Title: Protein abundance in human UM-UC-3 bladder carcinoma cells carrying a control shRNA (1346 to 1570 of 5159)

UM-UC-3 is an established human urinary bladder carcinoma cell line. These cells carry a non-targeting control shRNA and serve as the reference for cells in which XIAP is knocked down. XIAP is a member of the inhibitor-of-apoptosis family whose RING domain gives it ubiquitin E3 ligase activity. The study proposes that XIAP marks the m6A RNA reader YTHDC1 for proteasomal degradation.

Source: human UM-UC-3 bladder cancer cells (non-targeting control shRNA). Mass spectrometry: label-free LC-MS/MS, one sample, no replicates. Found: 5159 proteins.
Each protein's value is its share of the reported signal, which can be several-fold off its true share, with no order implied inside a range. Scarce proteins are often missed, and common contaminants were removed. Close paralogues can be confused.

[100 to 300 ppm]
{"gene_name": "AIP", "accession": "O00170", "protein_name": "AH receptor-interacting protein"}
{"gene_name": "AP3M1", "accession": "Q9Y2T2", "protein_name": "AP-3 complex subunit mu-1"}
{"gene_name": "ATOX1", "accession": "O00244", "protein_name": "Copper transport protein ATOX1"}
{"gene_name": "BMS1", "accession": "Q14692", "protein_name": "Ribosome biogenesis protein BMS1 homolog"}
{"gene_name": "BTAF1", "accession": "O14981", "protein_name": "TATA-binding protein-associated factor 172"}
{"gene_name": "BTF3L4", "accession": "Q96K17", "protein_name": "Transcription factor BTF3 homolog 4"}
{"gene_name": "CAST", "accession": "P20810", "protein_name": "Calpastatin"}
{"gene_name": "CERS2", "accession": "Q96G23", "protein_name": "Ceramide synthase 2"}
{"gene_name": "CHID1", "accession": "Q9BWS9", "protein_name": "Chitinase domain-containing protein 1"}
{"gene_name": "COLGALT1", "accession": "Q8NBJ5", "protein_name": "Procollagen galactosyltransferase 1"}
{"gene_name": "DHX36", "accession": "Q9H2U1", "protein_name": "ATP-dependent DNA/RNA helicase DHX36"}
{"gene_name": "DPP3", "accession": "Q9NY33", "protein_name": "Dipeptidyl peptidase 3"}
{"gene_name": "EIF2B3", "accession": "Q9NR50", "protein_name": "Translation initiation factor eIF2B subunit gamma"}
{"gene_name": "FAF1", "accession": "Q9UNN5", "protein_name": "FAS-associated factor 1"}
{"gene_name": "GRSF1", "accession": "Q12849", "protein_name": "G-rich sequence factor 1"}
{"gene_name": "HEXB", "accession": "P07686", "protein_name": "Beta-hexosaminidase subunit beta"}
{"gene_name": "IDH3A", "accession": "P50213", "protein_name": "Isocitrate dehydrogenase [NAD] subunit alpha, mitochondrial"}
{"gene_name": "METAP1", "accession": "P53582", "protein_name": "Methionine aminopeptidase 1"}
{"gene_name": "MRPS27", "accession": "Q92552", "protein_name": "Small ribosomal subunit protein mS27"}
{"gene_name": "NDUFS3", "accession": "O75489", "protein_name": "NADH dehydrogenase [ubiquinone] iron-sulfur protein 3, mitochondrial"}
{"gene_name": "NUDT5", "accession": "Q9UKK9", "protein_name": "ADP-sugar pyrophosphatase"}
{"gene_name": "OAT", "accession": "P04181", "protein_name": "Ornithine aminotransferase, mitochondrial"}
{"gene_name": "PC", "accession": "P11498", "protein_name": "Pyruvate carboxylase, mitochondrial"}
{"gene_name": "PGRMC2", "accession": "O15173", "protein_name": "Membrane-associated progesterone receptor component 2"}
{"gene_name": "PHF5A", "accession": "Q7RTV0", "protein_name": "PHD finger-like domain-containing protein 5A"}
{"gene_name": "POLDIP2", "accession": "Q9Y2S7", "protein_name": "Polymerase delta-interacting protein 2"}
{"gene_name": "PRKAR1A", "accession": "P10644", "protein_name": "cAMP-dependent protein kinase type I-alpha regulatory subunit"}
{"gene_name": "RRP1", "accession": "P56182", "protein_name": "Ribosomal RNA processing protein 1 homolog A"}
{"gene_name": "TBCD", "accession": "Q9BTW9", "protein_name": "Tubulin-specific chaperone D"}
{"gene_name": "TBL3", "accession": "Q12788", "protein_name": "Transducin beta-like protein 3"}
{"gene_name": "THOC5", "accession": "Q13769", "protein_name": "THO complex subunit 5"}
{"gene_name": "TRIO", "accession": "O75962", "protein_name": "Triple functional domain protein"}
{"gene_name": "TRMT6", "accession": "Q9UJA5", "protein_name": "tRNA (adenine(58)-N(1))-methyltransferase non-catalytic subunit TRM6"}
{"gene_name": "UQCR10", "accession": "Q9UDW1", "protein_name": "Cytochrome b-c1 complex subunit 9"}
{"gene_name": "VPS29", "accession": "Q9UBQ0", "protein_name": "Vacuolar protein sorting-associated protein 29"}
{"gene_name": "WNK1", "accession": "Q9H4A3", "protein_name": "Serine/threonine-protein kinase WNK1"}
{"gene_name": "XPOT", "accession": "O43592", "protein_name": "Exportin-T"}
{"gene_name": "YKT6", "accession": "O15498", "protein_name": "Synaptobrevin homolog YKT6"}

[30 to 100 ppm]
{"gene": "AASDHPPT", "accession": "Q9NRN7", "description": "L-aminoadipate-semialdehyde dehydrogenase-phosphopantetheinyl transferase"}
{"gene": "ABCF3", "accession": "Q9NUQ8", "description": "ATP-binding cassette sub-family F member 3"}
{"gene": "ABR", "accession": "Q12979", "description": "Active breakpoint cluster region-related protein"}
{"gene": "ACAA2", "accession": "P42765", "description": "3-ketoacyl-CoA thiolase, mitochondrial"}
{"gene": "AFDN", "accession": "P55196", "description": "Afadin"}
{"gene": "AKAP8", "accession": "O43823", "description": "A-kinase anchor protein 8"}
{"gene": "ANKHD1", "accession": "Q8IWZ3", "description": "Ankyrin repeat and KH domain-containing protein 1"}
{"gene": "APOBEC3B", "accession": "Q9UH17", "description": "DNA dC->dU-editing enzyme APOBEC-3B"}
{"gene": "ARAP1", "accession": "Q96P48", "description": "Arf-GAP with Rho-GAP domain, ANK repeat and PH domain-containing protein 1"}
{"gene": "ARL6IP1", "accession": "Q15041", "description": "ADP-ribosylation factor-like protein 6-interacting protein 1"}
{"gene": "ARMC6", "accession": "Q6NXE6", "description": "Armadillo repeat-containing protein 6"}
{"gene": "B2M", "accession": "P61769", "description": "Beta-2-microglobulin"}
{"gene": "BOLA2", "accession": "Q9H3K6", "description": "BolA-like protein 2"}
{"gene": "BPNT2", "accession": "Q9NX62", "description": "Golgi-resident adenosine 3',5'-bisphosphate 3'-phosphatase"}
{"gene": "BYSL", "accession": "Q13895", "description": "Bystin"}
{"gene": "CALD1", "accession": "Q05682", "description": "Caldesmon"}
{"gene": "CARHSP1", "accession": "Q9Y2V2", "description": "Calcium-regulated heat-stable protein 1"}
{"gene": "CAVIN3", "accession": "Q969G5", "description": "Caveolae-associated protein 3"}
{"gene": "CD9", "accession": "P21926", "description": "CD9 antigen"}
{"gene": "CDC73", "accession": "Q6P1J9", "description": "Parafibromin"}
{"gene": "CDK6", "accession": "Q00534", "description": "Cyclin-dependent kinase 6"}
{"gene": "CENPF", "accession": "P49454", "description": "Centromere protein F"}
{"gene": "CIT", "accession": "O14578", "description": "Citron Rho-interacting kinase"}
{"gene": "CLIP1", "accession": "P30622", "description": "CAP-Gly domain-containing linker protein 1"}
{"gene": "CLPTM1", "accession": "O96005", "description": "Putative lipid scramblase CLPTM1"}
{"gene": "CLTB", "accession": "P09497", "description": "Clathrin light chain B"}
{"gene": "CMAS", "accession": "Q8NFW8", "description": "N-acylneuraminate cytidylyltransferase"}
{"gene": "COPS5", "accession": "Q92905", "description": "COP9 signalosome complex subunit 5"}
{"gene": "COX5B", "accession": "P10606", "description": "Cytochrome c oxidase subunit 5B, mitochondrial"}
{"gene": "CPSF3", "accession": "Q9UKF6", "description": "Cleavage and polyadenylation specificity factor subunit 3"}
{"gene": "CPSF6", "accession": "Q16630", "description": "Cleavage and polyadenylation specificity factor subunit 6"}
{"gene": "CRMP1", "accession": "Q14194", "description": "Dihydropyrimidinase-related protein 1"}
{"gene": "CSNK2B", "accession": "P67870", "description": "Casein kinase II subunit beta"}
{"gene": "CSTF1", "accession": "Q05048", "description": "Cleavage stimulation factor subunit 1"}
{"gene": "CSTF2", "accession": "P33240", "description": "Cleavage stimulation factor subunit 2"}
{"gene": "CTNNBL1", "accession": "Q8WYA6", "description": "Beta-catenin-like protein 1"}
{"gene": "CYB5B", "accession": "O43169", "description": "Cytochrome b5 type B"}
{"gene": "DAP3", "accession": "P51398", "description": "Small ribosomal subunit protein mS29"}
{"gene": "DDX50", "accession": "Q9BQ39", "description": "ATP-dependent RNA helicase DDX50"}
{"gene": "DHX29", "accession": "Q7Z478", "description": "ATP-dependent RNA helicase DHX29"}
{"gene": "DIABLO", "accession": "Q9NR28", "description": "Diablo IAP-binding mitochondrial protein"}
{"gene": "DNAJB1", "accession": "P25685", "description": "DnaJ homolog subfamily B member 1"}
{"gene": "DNAJC13", "accession": "O75165", "description": "DnaJ homolog subfamily C member 13"}
{"gene": "DYNLL1", "accession": "P63167", "description": "Dynein light chain 1, cytoplasmic"}
{"gene": "EIF2B1", "accession": "Q14232", "description": "Translation initiation factor eIF2B subunit alpha"}
{"gene": "EIF2B4", "accession": "Q9UI10", "description": "Translation initiation factor eIF2B subunit delta"}
{"gene": "ELOC", "accession": "Q15369", "description": "Elongin-C"}
{"gene": "EP300", "accession": "Q09472", "description": "Histone acetyltransferase p300"}
{"gene": "ERC1", "accession": "Q8IUD2", "description": "ELKS/Rab6-interacting/CAST family member 1"}
{"gene": "FAM162A", "accession": "Q96A26", "description": "Protein FAM162A"}
{"gene": "FAM98B", "accession": "Q52LJ0", "description": "Protein FAM98B"}
{"gene": "FKBP2", "accession": "P26885", "description": "Peptidyl-prolyl cis-trans isomerase FKBP2"}
{"gene": "G3BP2", "accession": "Q9UN86", "description": "Ras GTPase-activating protein-binding protein 2"}
{"gene": "GALK1", "accession": "P51570", "description": "Galactokinase"}
{"gene": "GDI1", "accession": "P31150", "description": "Rab GDP dissociation inhibitor alpha"}
{"gene": "GFM1", "accession": "Q96RP9", "description": "Elongation factor G, mitochondrial"}
{"gene": "GNL2", "accession": "Q13823", "description": "Nucleolar GTP-binding protein 2"}
{"gene": "GRWD1", "accession": "Q9BQ67", "description": "Glutamate-rich WD repeat-containing protein 1"}
{"gene": "GTF3C1", "accession": "Q12789", "description": "General transcription factor 3C polypeptide 1"}
{"gene": "GTF3C4", "accession": "Q9UKN8", "description": "General transcription factor 3C polypeptide 4"}
{"gene": "GYG1", "accession": "P46976", "description": "Glycogenin-1"}
{"gene": "HGH1", "accession": "Q9BTY7", "description": "Protein HGH1 homolog"}
{"gene": "HGS", "accession": "O14964", "description": "Hepatocyte growth factor-regulated tyrosine kinase substrate"}
{"gene": "HMGB2", "accession": "P26583", "description": "High mobility group protein B2"}
{"gene": "HRAS", "accession": "P01112", "description": "GTPase HRas"}
{"gene": "HSD17B12", "accession": "Q53GQ0", "description": "Very-long-chain 3-oxoacyl-CoA reductase"}
{"gene": "HSPA4L", "accession": "O95757", "description": "Heat shock 70 kDa protein 4L"}
{"gene": "ILK", "accession": "Q13418", "description": "Scaffold protein ILK"}
{"gene": "IPO9", "accession": "Q96P70", "description": "Importin-9"}
{"gene": "ITGA2", "accession": "P17301", "description": "Integrin alpha-2"}
{"gene": "KCTD9", "accession": "Q7L273", "description": "BTB/POZ domain-containing protein KCTD9"}
{"gene": "KDM2A", "accession": "Q9Y2K7", "description": "Lysine-specific demethylase 2A"}
{"gene": "KDM3B", "accession": "Q7LBC6", "description": "Lysine-specific demethylase 3B"}
{"gene": "KLC2", "accession": "Q9H0B6", "description": "Kinesin light chain 2"}
{"gene": "KNL1", "accession": "Q8NG31", "description": "Outer kinetochore KNL1 complex subunit KNL1"}
{"gene": "KRT8", "accession": "P05787", "description": "Keratin, type II cytoskeletal 8"}
{"gene": "LAS1L", "accession": "Q9Y4W2", "description": "Ribosomal biogenesis protein LAS1L"}
{"gene": "LIG1", "accession": "P18858", "description": "DNA ligase 1"}
{"gene": "LONP1", "accession": "P36776", "description": "Lon protease homolog, mitochondrial"}
{"gene": "LSM3", "accession": "P62310", "description": "U6 snRNA-associated Sm-like protein LSm3"}
{"gene": "LYAR", "accession": "Q9NX58", "description": "Cell growth-regulating nucleolar protein"}
{"gene": "M6PR", "accession": "P20645", "description": "Cation-dependent mannose-6-phosphate receptor"}
{"gene": "MAGEB1", "accession": "P43366", "description": "Melanoma-associated antigen B1"}
{"gene": "MGST1", "accession": "P10620", "description": "Microsomal glutathione S-transferase 1"}
{"gene": "MORF4L2", "accession": "Q15014", "description": "Mortality factor 4-like protein 2"}
{"gene": "MRPL3", "accession": "P09001", "description": "Large ribosomal subunit protein uL3m"}
{"gene": "MRPL38", "accession": "Q96DV4", "description": "Large ribosomal subunit protein mL38"}
{"gene": "MRPS34", "accession": "P82930", "description": "Small ribosomal subunit protein mS34"}
{"gene": "MYDGF", "accession": "Q969H8", "description": "Myeloid-derived growth factor"}
{"gene": "NCDN", "accession": "Q9UBB6", "description": "Neurochondrin"}
{"gene": "NPM3", "accession": "O75607", "description": "Nucleoplasmin-3"}
{"gene": "NUCB2", "accession": "P80303", "description": "Nucleobindin-2"}
{"gene": "NUFIP2", "accession": "Q7Z417", "description": "FMR1-interacting protein NUFIP2"}
{"gene": "NUP188", "accession": "Q5SRE5", "description": "Nucleoporin NUP188"}
{"gene": "NUP214", "accession": "P35658", "description": "Nuclear pore complex protein Nup214"}
{"gene": "NUP62", "accession": "P37198", "description": "Nuclear pore glycoprotein p62"}
{"gene": "NUP85", "accession": "Q9BW27", "description": "Nuclear pore complex protein Nup85"}
{"gene": "OSBP", "accession": "P22059", "description": "Oxysterol-binding protein 1"}
{"gene": "OXA1L", "accession": "Q15070", "description": "Mitochondrial inner membrane protein OXA1L"}
{"gene": "PAPOLA", "accession": "P51003", "description": "Poly(A) polymerase alpha"}
{"gene": "PBDC1", "accession": "Q9BVG4", "description": "Protein PBDC1"}
{"gene": "PCYT1A", "accession": "P49585", "description": "Choline-phosphate cytidylyltransferase A"}
{"gene": "PDCD10", "accession": "Q9BUL8", "description": "Programmed cell death protein 10"}
{"gene": "PFDN4", "accession": "Q9NQP4", "description": "Prefoldin subunit 4"}
{"gene": "PFKM", "accession": "P08237", "description": "ATP-dependent 6-phosphofructokinase, muscle type"}
{"gene": "PIN4", "accession": "Q9Y237", "description": "Peptidyl-prolyl cis-trans isomerase NIMA-interacting 4"}
{"gene": "PITPNA", "accession": "Q00169", "description": "Phosphatidylinositol transfer protein alpha isoform"}
{"gene": "PKN2", "accession": "Q16513", "description": "Serine/threonine-protein kinase N2"}
{"gene": "PLCB3", "accession": "Q01970", "description": "1-phosphatidylinositol 4,5-bisphosphate phosphodiesterase beta-3"}
{"gene": "POLR2H", "accession": "P52434", "description": "DNA-directed RNA polymerases I, II, and III subunit RPABC3"}
{"gene": "PPME1", "accession": "Q9Y570", "description": "Protein phosphatase methylesterase 1"}
{"gene": "PPP1CA", "accession": "P62136", "description": "Serine/threonine-protein phosphatase PP1-alpha catalytic subunit"}
{"gene": "PPP1R14B", "accession": "Q96C90", "description": "Protein phosphatase 1 regulatory subunit 14B"}
{"gene": "PRIM2", "accession": "P49643", "description": "DNA primase large subunit"}
{"gene": "PRKAA1", "accession": "Q13131", "description": "5'-AMP-activated protein kinase catalytic subunit alpha-1"}
{"gene": "PRKACA", "accession": "P17612", "description": "cAMP-dependent protein kinase catalytic subunit alpha"}
{"gene": "PRPF4", "accession": "O43172", "description": "U4/U6 small nuclear ribonucleoprotein Prp4"}
{"gene": "PRPF40A", "accession": "O75400", "description": "Pre-mRNA-processing factor 40 homolog A"}
{"gene": "PRPSAP2", "accession": "O60256", "description": "Phosphoribosyl pyrophosphate synthase-associated protein 2"}
{"gene": "PSMD9", "accession": "O00233", "description": "26S proteasome non-ATPase regulatory subunit 9"}
{"gene": "PTCD3", "accession": "Q96EY7", "description": "Small ribosomal subunit protein mS39"}
{"gene": "PTGES2", "accession": "Q9H7Z7", "description": "Prostaglandin E synthase 2"}
{"gene": "PUM3", "accession": "Q15397", "description": "Pumilio homolog 3"}
{"gene": "PYCR3", "accession": "Q53H96", "description": "Pyrroline-5-carboxylate reductase 3"}
{"gene": "QKI", "accession": "Q96PU8", "description": "KH domain-containing RNA-binding protein QKI"}
{"gene": "RAB5C", "accession": "P51148", "description": "Ras-related protein Rab-5C"}
{"gene": "RAB6A", "accession": "P20340", "description": "Ras-related protein Rab-6A"}
{"gene": "RAD23A", "accession": "P54725", "description": "UV excision repair protein RAD23 homolog A"}
{"gene": "RAE1", "accession": "P78406", "description": "mRNA export factor RAE1"}
{"gene": "RB1", "accession": "P06400", "description": "Retinoblastoma-associated protein"}
{"gene": "RBM17", "accession": "Q96I25", "description": "Splicing factor 45"}
{"gene": "REEP5", "accession": "Q00765", "description": "Receptor expression-enhancing protein 5"}
{"gene": "RFC3", "accession": "P40938", "description": "Replication factor C subunit 3"}
{"gene": "RFC5", "accession": "P40937", "description": "Replication factor C subunit 5"}
{"gene": "RNPEP", "accession": "Q9H4A4", "description": "Aminopeptidase B"}
{"gene": "ROCK2", "accession": "O75116", "description": "Rho-associated protein kinase 2"}
{"gene": "RPA3", "accession": "P35244", "description": "Replication protein A 14 kDa subunit"}
{"gene": "RPP30", "accession": "P78346", "description": "Ribonuclease P protein subunit p30"}
{"gene": "S100A6", "accession": "P06703", "description": "Protein S100-A6"}
{"gene": "SAFB", "accession": "Q15424", "description": "Scaffold attachment factor B1"}
{"gene": "SAP18", "accession": "O00422", "description": "Histone deacetylase complex subunit SAP18"}
{"gene": "SARS2", "accession": "Q9NP81", "description": "Serine--tRNA ligase, mitochondrial"}
{"gene": "SCRN1", "accession": "Q12765", "description": "Secernin-1"}
{"gene": "SDHB", "accession": "P21912", "description": "Succinate dehydrogenase [ubiquinone] iron-sulfur subunit, mitochondrial"}
{"gene": "SEC23A", "accession": "Q15436", "description": "Protein transport protein Sec23A"}
{"gene": "SEC63", "accession": "Q9UGP8", "description": "Translocation protein SEC63 homolog"}
{"gene": "SF3B6", "accession": "Q9Y3B4", "description": "Splicing factor 3B subunit 6"}
{"gene": "SH3BGRL3", "accession": "Q9H299", "description": "SH3 domain-binding glutamic acid-rich-like protein 3"}
{"gene": "SLC25A6", "accession": "P12236", "description": "ADP/ATP translocase 3"}
{"gene": "SLTM", "accession": "Q9NWH9", "description": "SAFB-like transcription modulator"}
{"gene": "SMARCC2", "accession": "Q8TAQ2", "description": "SWI/SNF complex subunit SMARCC2"}
{"gene": "SNRPF", "accession": "P62306", "description": "Small nuclear ribonucleoprotein F"}
{"gene": "SPCS3", "accession": "P61009", "description": "Signal peptidase complex subunit 3"}
{"gene": "SRP14", "accession": "P37108", "description": "Signal recognition particle 14 kDa protein"}
{"gene": "SRPRB", "accession": "Q9Y5M8", "description": "Signal recognition particle receptor subunit beta"}
{"gene": "STAT3", "accession": "P40763", "description": "Signal transducer and activator of transcription 3"}
{"gene": "STOML2", "accession": "Q9UJZ1", "description": "Stomatin-like protein 2, mitochondrial"}
{"gene": "STX12", "accession": "Q86Y82", "description": "Syntaxin-12"}
{"gene": "SUMO3", "accession": "P55854", "description": "Small ubiquitin-related modifier 3"}
{"gene": "SYNJ2BP", "accession": "P57105", "description": "Synaptojanin-2-binding protein"}
{"gene": "TARDBP", "accession": "Q13148", "description": "TAR DNA-binding protein 43"}
{"gene": "TBC1D4", "accession": "O60343", "description": "TBC1 domain family member 4"}
{"gene": "TBCE", "accession": "Q15813", "description": "Tubulin-specific chaperone E"}
{"gene": "TIMM50", "accession": "Q3ZCQ8", "description": "Mitochondrial import inner membrane translocase subunit TIM50"}
{"gene": "TIMM8B", "accession": "Q9Y5J9", "description": "Mitochondrial import inner membrane translocase subunit Tim8 B"}
{"gene": "TMED5", "accession": "Q9Y3A6", "description": "Transmembrane emp24 domain-containing protein 5"}
{"gene": "TMOD3", "accession": "Q9NYL9", "description": "Tropomodulin-3"}
{"gene": "TOMM20", "accession": "Q15388", "description": "Mitochondrial import receptor subunit TOM20 homolog"}
{"gene": "TRA2A", "accession": "Q13595", "description": "Transformer-2 protein homolog alpha"}
{"gene": "TRIP6", "accession": "Q15654", "description": "Thyroid receptor-interacting protein 6"}
{"gene": "U2SURP", "accession": "O15042", "description": "U2 snRNP-associated SURP motif-containing protein"}
{"gene": "UBA3", "accession": "Q8TBC4", "description": "NEDD8-activating enzyme E1 catalytic subunit"}
{"gene": "UBE2O", "accession": "Q9C0C9", "description": "(E3-independent) E2 ubiquitin-conjugating enzyme"}
{"gene": "UBE3C", "accession": "Q15386", "description": "Ubiquitin-protein ligase E3C"}
{"gene": "UCHL3", "accession": "P15374", "description": "Ubiquitin carboxyl-terminal hydrolase isozyme L3"}
{"gene": "UPP1", "accession": "Q16831", "description": "Uridine phosphorylase 1"}
{"gene": "USP3", "accession": "Q9Y6I4", "description": "Ubiquitin carboxyl-terminal hydrolase 3"}
{"gene": "UTP15", "accession": "Q8TED0", "description": "U3 small nucleolar RNA-associated protein 15 homolog"}
{"gene": "UTP4", "accession": "Q969X6", "description": "U3 small nucleolar RNA-associated protein 4 homolog"}
{"gene": "UTP6", "accession": "Q9NYH9", "description": "U3 small nucleolar RNA-associated protein 6 homolog"}
{"gene": "VAT1", "accession": "Q99536", "description": "Synaptic vesicle membrane protein VAT-1 homolog"}
{"gene": "WAPL", "accession": "Q7Z5K2", "description": "Wings apart-like protein homolog"}
{"gene": "WARS1", "accession": "P23381", "description": "Tryptophan--tRNA ligase, cytoplasmic"}
{"gene": "WBP11", "accession": "Q9Y2W2", "description": "WW domain-binding protein 11"}
{"gene": "WDHD1", "accession": "O75717", "description": "WD repeat and HMG-box DNA-binding protein 1"}
{"gene": "ZPR1", "accession": "O75312", "description": "Zinc finger protein ZPR1"}
{"gene": "ZRANB2", "accession": "O95218", "description": "Zinc finger Ran-binding domain-containing protein 2"}